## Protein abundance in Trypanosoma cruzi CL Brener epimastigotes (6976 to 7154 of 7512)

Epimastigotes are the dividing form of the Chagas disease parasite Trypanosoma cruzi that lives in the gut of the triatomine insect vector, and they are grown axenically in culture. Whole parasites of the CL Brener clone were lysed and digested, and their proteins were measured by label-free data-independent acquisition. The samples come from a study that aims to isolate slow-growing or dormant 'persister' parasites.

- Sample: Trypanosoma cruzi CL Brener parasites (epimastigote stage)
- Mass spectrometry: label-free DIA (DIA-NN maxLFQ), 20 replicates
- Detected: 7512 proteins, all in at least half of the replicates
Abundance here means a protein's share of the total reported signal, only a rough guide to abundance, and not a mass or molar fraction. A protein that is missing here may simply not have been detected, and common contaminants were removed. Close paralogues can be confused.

6976. Tc00.1047053511499.50 – ubiquitinyl hydrolase 1 [Q4D1W6]; 3.4 ppm
6977. Tc00.1047053509767.44 – Trypanosoma vivax [Q4DSD0]; 3.4 ppm
6978. Tc00.1047053508741.160 – Uncharacterized protein [Q4E356]; 3.4 ppm
6979. Tc00.1047053509151.50 – Condensin complex subunit 2 [Q4DI58]; 3.4 ppm
6980. Tc00.1047053507513.110 – WW domain-containing protein [Q4D912]; 3.4 ppm
6981. Tc00.1047053508549.10 – Legume-like lectin, putative [Q4CP62]; 3.4 ppm
6982. Tc00.1047053504149.30 – Heat shock protein-like protein [Q4DUR1]; 3.4 ppm
6983. Tc00.1047053506577.60 – Uncharacterized protein [Q4DR86]; 3.4 ppm
6984. Tc00.1047053509819.40 – Uncharacterized protein [Q4D1P7]; 3.4 ppm
6985. Tc00.1047053403875.10 – D-alanyl-glycyl endopeptidase-like protein, putative [Q4CME6]; 3.4 ppm
6986. Tc00.1047053511421.180 – Uncharacterized protein [Q4DWP7]; 3.4 ppm
6987. Tc00.1047053510143.90 – Uncharacterized protein [Q4DAS9]; 3.4 ppm
6988. Tc00.1047053503879.110 – EF-hand domain-containing protein [Q4DEF8]; 3.4 ppm
6989. Tc00.1047053508257.190 – Uncharacterized protein [Q4DX39]; 3.4 ppm
6990. Tc00.1047053510659.110 – Uncharacterized protein [Q4DVQ2]; 3.4 ppm
6991. Tc00.1047053506009.60 – Zinc transporter [Q4DF88]; 3.4 ppm
6992. Tc00.1047053510691.95 – Uncharacterized protein [Q4D1K5]; 3.4 ppm
6993. Tc00.1047053511445.10 – Calpain-like cysteine peptidase, putative [Q4DIZ1]; 3.4 ppm
6994. Tc00.1047053508815.10 – Uncharacterized protein [Q4DMK3]; 3.4 ppm
6995. Tc00.1047053507841.40 – RING-type domain-containing protein [Q4CYY0]; 3.4 ppm
6996. Tc00.1047053510657.30 – Phosphoinositide-binding protein, putative [Q4DS34]; 3.3 ppm
6997. Tc00.1047053508647.130 – Methyltransferase domain-containing protein [Q4DV50]; 3.3 ppm
6998. Tc00.1047053509179.70 – Transmembrane protein [Q4DPZ8]; 3.3 ppm
6999. Tc00.1047053507099.70 – Uncharacterized protein [Q4DSH2]; 3.3 ppm
7000. Tc00.1047053408573.9 – Uncharacterized protein [Q4CLN8]; 3.3 ppm
7001. Tc00.1047053511821.150 – MORN repeat-containing protein 5 [Q4DQT2]; 3.3 ppm
7002. Tc00.1047053503629.10 – Uncharacterized protein [Q4CN49]; 3.3 ppm
7003. Tc00.1047053511585.320 – Retrotransposon hot spot (RHS) protein, putative [Q4E157]; 3.3 ppm
7004. Tc00.1047053507711.280 – Uncharacterized protein [Q4DZQ0]; 3.3 ppm
7005. Tc00.1047053508989.80 – Uncharacterized protein [Q4DAD3]; 3.3 ppm
7006. Tc00.1047053509745.70 – CCZ1/INTU/HSP4 first Longin domain-containing protein [Q4D160]; 3.3 ppm
7007. Tc00.1047053506775.60 – Uncharacterized protein [Q4DRH8]; 3.3 ppm
7008. Tc00.1047053509053.130 – DnaJ chaperone protein, putative [Q4DG07]; 3.3 ppm
7009. Tc00.1047053511461.10 – Telomere length regulation protein conserved domain-containing protein [Q4D3Z0]; 3.3 ppm
7010. Tc00.1047053508153.970 – non-specific serine/threonine protein kinase [Q4E600]; 3.3 ppm
7011. Tc00.1047053508719.50 – Kinetoplast DNA-associated protein [Q4D3F9]; 3.3 ppm
7012. Tc00.1047053509029.110 – Derlin [Q4DL53]; 3.3 ppm
7013. Tc00.1047053510435.30 – Uncharacterized protein [Q4CUK6]; 3.3 ppm
7014. Tc00.1047053504425.80 – Uncharacterized protein [Q4DFN8]; 3.3 ppm
7015. Tc00.1047053505037.60 – non-specific serine/threonine protein kinase [Q4DJA8]; 3.3 ppm
7016. Tc00.1047053511527.82 – Uncharacterized protein [Q4D5J8]; 3.3 ppm
7017. Tc00.1047053510575.239 – Uncharacterized protein [Q4DLU5]; 3.3 ppm
7018. Tc00.1047053508199.30 – Polymerase nucleotidyl transferase domain-containing protein [Q4D666]; 3.3 ppm
7019. Tc00.1047053508181.50 – Uncharacterized protein [Q4DRA3]; 3.2 ppm
7020. Tc00.1047053507907.40 – Protein ARV [Q4D623]; 3.2 ppm
7021. Tc00.1047053511249.30 – Ubiquitin-protein ligase-like [Q4DDY6]; 3.2 ppm
7022. Tc00.1047053511685.40 – Uncharacterized protein [Q4CZ19]; 3.2 ppm
7023. Tc00.1047053509937.90 – Regulatory subunit of protein kinase a-like protein [Q4DSQ5]; 3.2 ppm
7024. Tc00.1047053509117.10 – Ubiquitin-activating enzyme, putative [Q4CMJ4]; 3.2 ppm
7025. Tc00.1047053511751.40 – DNA-J protein, putative [Q4DVW1]; 3.2 ppm
7026. Tc00.1047053508567.100 – RNA-binding protein [Q4D8F4]; 3.2 ppm
7027. Tc00.1047053508569.120 – J domain-containing protein [Q4DHI2]; 3.2 ppm
7028. Tc00.1047053507053.60 – Uncharacterized protein [Q4DTJ9]; 3.2 ppm
7029. Tc00.1047053510357.70 – Ubiquinone biosynthesis protein COQ4 homolog 1, mitochondrial [Q4DBV7]; 3.2 ppm
7030. Tc00.1047053511233.59 – Uncharacterized protein [Q4DN68]; 3.2 ppm
7031. Tc00.1047053503673.18 – Uncharacterized protein [Q4CPB2]; 3.2 ppm
7032. Tc00.1047053503413.4 – Present in the outer mitochondrial membrane proteome 22 [Q4CUE0]; 3.2 ppm
7033. Tc00.1047053509167.10 – Uncharacterized protein [Q4DQR6]; 3.2 ppm
7034. Tc00.1047053509817.50 – Trans-sialidase, putative [Q4CZP0]; 3.2 ppm
7035. Tc00.1047053509647.90 – Chloride channel protein [Q4DPA9]; 3.1 ppm
7036. Tc00.1047053506287.130 – Uncharacterized protein [Q4DIX1]; 3.1 ppm
7037. Tc00.1047053510509.30 – N-terminal domain-containing protein [Q4CVC0]; 3.1 ppm
7038. Tc00.1047053511761.70 – Uncharacterized protein [Q4D8E7]; 3.1 ppm
7039. Tc00.1047053507001.10 – Uncharacterized protein [Q4DF29]; 3.1 ppm
7040. Tc00.1047053507485.70 – Uncharacterized protein [Q4DDD3]; 3.1 ppm
7041. Tc00.1047053506679.190 – Uncharacterized protein [Q4E084]; 3.1 ppm
7042. Tc00.1047053509671.172 – Uncharacterized protein [Q4DJY5]; 3.1 ppm
7043. Tc00.1047053507389.79 – BTB domain-containing protein [Q4D0I4]; 3.1 ppm
7044. Tc00.1047053510099.60 – Uncharacterized protein [Q4DAE6]; 3.1 ppm
7045. Tc00.1047053510285.90 – Uncharacterized protein [Q4DIS8]; 3.1 ppm
7046. Tc00.1047053508815.90 – Homologous recombination OB-fold protein OB-fold domain-containing protein [Q4DMJ5]; 3.1 ppm
7047. Tc00.1047053504985.20 – Hexosyltransferase [Q4CPI4]; 3.1 ppm
7048. Tc00.1047053508179.60 – Protein kinase, putative [Q4D3P9]; 3.1 ppm
7049. Tc00.1047053506581.50 – Uncharacterized protein [Q4CY19]; 3.1 ppm
7050. Tc00.1047053509627.20 – Uncharacterized protein [Q4CYA1]; 3.1 ppm
7051. Tc00.1047053508909.270 – AAA+ ATPase domain-containing protein [Q4E1K2]; 3.1 ppm
7052. Tc00.1047053504669.30 – Leishmanolysin-like peptidase [Q4D1E6]; 3.1 ppm
7053. Tc00.1047053509471.20 – Present in the outer mitochondrial membrane proteome 34 [Q4CZH8]; 3.1 ppm
7054. Tc00.1047053506457.90 – Costars domain-containing protein [Q4DG97]; 3.1 ppm
7055. Tc00.1047053506227.250 – Sister chromatid cohesion protein [Q4DSU4]; 3.1 ppm
7056. Tc00.1047053511423.110 – Cytidyltransferase-like domain-containing protein [Q4DGH9]; 3.1 ppm
7057. Tc00.1047053504253.60 – Uncharacterized protein [Q4D4T3]; 3.1 ppm
7058. Tc00.1047053506359.99 – Uncharacterized protein [Q4D2U4]; 3.1 ppm
7059. Tc00.1047053508689.40 – Major facilitator superfamily (MFS) profile domain-containing protein [Q4CUG2]; 3.1 ppm
7060. Tc00.1047053511865.40 – Protein kinase domain-containing protein [Q4D401]; 3.1 ppm
7061. Tc00.1047053507941.130 – Uncharacterized protein [Q4DEL3]; 3.1 ppm
7062. Tc00.1047053511817.120 – IQ motif and ubiquitin-like domain-containing protein [Q4DYB5]; 3.1 ppm
7063. Tc00.1047053506577.47 – Guanine nucleotide-binding protein subunit beta-like protein [Q4DR88]; 3.1 ppm
7064. Tc00.1047053506631.40 – Uncharacterized protein [Q4CVS9]; 3.1 ppm
7065. Tc00.1047053511803.20 – Adenine DNA glycosylase [Q4D017]; 3.1 ppm
7066. Tc00.1047053507603.240 – Uncharacterized protein [Q4DW05]; 3.1 ppm
7067. Tc00.1047053511529.130 – Uncharacterized protein [Q4DMY2]; 3.1 ppm
7068. Tc00.1047053511131.30 – Uncharacterized protein [Q4DA65]; 3.1 ppm
7069. Tc00.1047053510187.490 – Fe2OG dioxygenase domain-containing protein [Q4E4A2]; 3.1 ppm
7070. Tc00.1047053507089.260 – CYC2-like cyclin, putative [Q4DWL9]; 3.1 ppm
7071. Tc00.1047053506743.140 – Uncharacterized protein [Q4DPP1]; 3.1 ppm
7072. Tc00.1047053506575.70 – Present in the outer mitochondrial membrane proteome 41 [Q4D7W3]; 3 ppm
7073. Tc00.1047053509793.69 – Uncharacterized protein [Q4CY58]; 3 ppm
7074. Tc00.1047053507031.130 – CH-like domain-containing protein [Q4DS96]; 3 ppm
7075. Tc00.1047053508579.40 – Uncharacterized protein [Q4CTE2]; 3 ppm
7076. Tc00.1047053507073.10 – Exocyst complex component Sec8 [Q4CX83]; 3 ppm
7077. Tc00.1047053506485.109 – Cyclic nucleotide-binding domain-containing protein [Q4DAR7]; 3 ppm
7078. Tc00.1047053506175.100 – Nodulin-like domain-containing protein [Q4DES9]; 3 ppm
7079. Tc00.1047053504797.50 – Enkurin domain-containing protein [Q4DJ24]; 3 ppm
7080. Tc00.1047053506925.270 – Leucine-rich repeat protein (LRRP) [Q4E4M2]; 3 ppm
7081. Tc00.1047053511727.280 – 4'-phosphopantetheinyl transferase [Q4DY31]; 3 ppm
7082. Tc00.1047053508741.380 – RING-type domain-containing protein [Q4E334]; 3 ppm
7083. Tc00.1047053506135.90 – Pseudouridine synthase RsuA/RluA-like domain-containing protein [Q4DAY9]; 3 ppm
7084. Tc00.1047053511585.170 – non-specific serine/threonine protein kinase [Q4E164]; 3 ppm
7085. Tc00.1047053511037.30 – Uncharacterized protein [Q4CVQ0]; 3 ppm
7086. Tc00.1047053506947.70 – Prolyl 4-hydroxylase alpha subunit domain-containing protein [Q4DA24]; 3 ppm
7087. Tc00.1047053507817.30 – FHA domain-containing protein [Q4D0J8]; 3 ppm
7088. Tc00.1047053506195.140 – Methyltransferase domain-containing protein [Q4DXL2]; 3 ppm
7089. Tc00.1047053506679.270 – Uncharacterized protein [Q4E076]; 3 ppm
7090. Tc00.1047053508461.440 – UDENN domain-containing protein [Q4E4R5]; 3 ppm
7091. Tc00.1047053509017.50 – Uncharacterized protein [Q4D279]; 3 ppm
7092. Tc00.1047053509269.4 – Tb-291 membrane-associated protein-like, putative [Q4CTJ4]; 3 ppm
7093. Tc00.1047053504159.40 – Aquaporin-like protein, putative [Q4D766]; 3 ppm
7094. Tc00.1047053504069.60 – GPI transamidase component GAA1, putative [Q4DAV8]; 3 ppm
7095. Tc00.1047053509027.30 – Uncharacterized protein [Q4D7Q8]; 3 ppm
7096. Tc00.1047053419469.14 – Kinesin, putative [Q4CNL8]; 2.9 ppm
7097. Tc00.1047053506147.60 – Ubiquinone biosynthesis O-methyltransferase, mitochondrial [Q4DTA1]; 2.9 ppm
7098. Tc00.1047053510759.200 – Uncharacterized protein [Q4DS73]; 2.9 ppm
7099. Tc00.1047053511217.70 – Uncharacterized protein [Q4DVD4]; 2.9 ppm
7100. Tc00.1047053508153.900 – C6H2-type domain-containing protein [Q4E690]; 2.9 ppm
7101. Tc00.1047053510155.90 – Uncharacterized protein [Q4E0G7]; 2.9 ppm
7102. Tc00.1047053508799.50 – Uncharacterized protein [Q4DZL0]; 2.9 ppm
7103. Tc00.1047053506629.120 – Uncharacterized protein [Q4DQD2]; 2.9 ppm
7104. Tc00.1047053506933.98 – Dual specificity protein phosphatase, putative [Q4DCA5]; 2.9 ppm
7105. Tc00.1047053509795.20 – Leucine-rich repeat protein (LRRP) [Q4D3J1]; 2.9 ppm
7106. Tc00.1047053507089.90 – C2HC/C3H-type domain-containing protein [Q4DWN4]; 2.9 ppm
7107. Tc00.1047053507949.140 – Ribosomal RNA-processing protein 8 [Q4DS06]; 2.9 ppm
7108. Tc00.1047053508465.140 – Uncharacterized protein [Q4DHU3]; 2.9 ppm
7109. Tc00.1047053511127.90 – Cilia-and flagella-associated protein 96 [Q4E410]; 2.9 ppm
7110. Tc00.1047053506321.320 – Suppressive immunomodulating factor [Q4DYD6]; 2.9 ppm
7111. Tc00.1047053510735.70 – Uncharacterized protein [Q4D3W8]; 2.9 ppm
7112. Tc00.1047053506691.22 – GPI inositol-deacylase [Q4D975]; 2.9 ppm
7113. Tc00.1047053511283.260 – Protein kinase domain-containing protein [Q4E2T4]; 2.9 ppm
7114. Tc00.1047053507817.70 – Leucine zipper transcription factor-like protein 1 [Q4D0J4]; 2.9 ppm
7115. Tc00.1047053511759.40 – Uncharacterized protein [Q4CX16]; 2.9 ppm
7116. Tc00.1047053507019.90 – Uncharacterized protein [Q4DA47]; 2.9 ppm
7117. Tc00.1047053510357.80 – Uncharacterized protein [Q4DBV6]; 2.9 ppm
7118. Tc00.1047053511501.50 – GTPase activating protein, putative [Q4CV11]; 2.9 ppm
7119. Tc00.1047053504827.130 – MIF4G domain-containing protein [Q4DNE1]; 2.9 ppm
7120. Tc00.1047053511491.50 – KU80 protein, putative [Q4DHP5]; 2.9 ppm
7121. Tc00.1047053507559.20 – SET domain-containing protein [Q4DAH1]; 2.9 ppm
7122. Tc00.1047053508891.90 – Uncharacterized protein [Q4DJN4]; 2.9 ppm
7123. Tc00.1047053506227.160 – Histone acetyltransferase [Q4DSV4]; 2.8 ppm
7124. Tc00.1047053504085.50 – ATP-dependent RNA helicase [Q4D352]; 2.8 ppm
7125. Tc00.1047053506831.30 – RRM domain-containing protein [Q4D4D0]; 2.8 ppm
7126. Tc00.1047053509319.70 – Uncharacterized protein [Q4D893]; 2.8 ppm
7127. Tc00.1047053506945.180 – Prokaryotic-type class I peptide chain release factors domain-containing protein [Q4DX82]; 2.8 ppm
7128. Tc00.1047053505987.50 – Adenosine kinase [Q4CY14]; 2.8 ppm
7129. Tc00.1047053510101.310 – Uncharacterized protein [Q4E3N0]; 2.8 ppm
7130. Tc00.1047053506207.10 – Uncharacterized protein [Q4CW56]; 2.8 ppm
7131. Tc00.1047053507519.90 – Scaffold protein Nfu/NifU N-terminal domain-containing protein [Q4DNZ9]; 2.8 ppm
7132. Tc00.1047053503583.20 – Uncharacterized protein [Q4D694]; 2.8 ppm
7133. Tc00.1047053511435.20 – ATPase AAA-type core domain-containing protein [Q4D2L7]; 2.8 ppm
7134. Tc00.1047053511181.40 – Uncharacterized protein [Q4DPR4]; 2.8 ppm
7135. Tc00.1047053510965.20 – Mitochondrial inner membrane signal peptidase, putative [Q4CNX2]; 2.8 ppm
7136. Tc00.1047053507143.60 – Uncharacterized protein [Q4DD22]; 2.8 ppm
7137. Tc00.1047053511903.30 – Ubiquitin-conjugating enzyme E2, putative [Q4DU89]; 2.8 ppm
7138. Tc00.1047053509105.110 – RING-type domain-containing protein [Q4DKI2]; 2.8 ppm
7139. ALP4 – Actin-like protein 4 [Q4DX54]; 2.8 ppm
7140. Tc00.1047053510187.230 – Formin, putative [Q4E4C9]; 2.8 ppm
7141. Tc00.1047053508771.40 – Uncharacterized protein [Q4D406]; 2.7 ppm
7142. Tc00.1047053504149.50 – Uncharacterized protein [Q4DUQ9]; 2.7 ppm
7143. Tc00.1047053508867.9 – Kinesin-like protein [Q4CLL2]; 2.7 ppm
7144. Tc00.1047053507093.66 – Diphthine--ammonia ligase [Q4E1Q2]; 2.7 ppm
7145. Tc00.1047053511821.60 – Protein kinase, putative [Q4DQU1]; 2.7 ppm
7146. Tc00.1047053507093.130 – Uncharacterized protein [Q4E1P4]; 2.7 ppm
7147. Tc00.1047053506529.30 – Uncharacterized protein [Q4E5S7]; 2.7 ppm
7148. Tc00.1047053504021.100 – Uncharacterized protein [Q4DML0]; 2.7 ppm
7149. Tc00.1047053510265.30 – Uncharacterized protein [Q4DHH5]; 2.7 ppm
7150. Tc00.1047053511809.40 – Uncharacterized protein [Q4DH04]; 2.7 ppm
7151. Tc00.1047053508307.20 – F-box/LRR-repeat protein 15-like leucin rich repeat domain-containing protein [Q4DRZ3]; 2.7 ppm
7152. Tc00.1047053509599.80 – Uncharacterized protein [Q4DP68]; 2.7 ppm
7153. Tc00.1047053511585.110 – Uncharacterized protein [Q4E171]; 2.7 ppm
7154. Tc00.1047053507951.250 – tRNA isopentenyltransferase, putative [Q4DUR8]; 2.7 ppm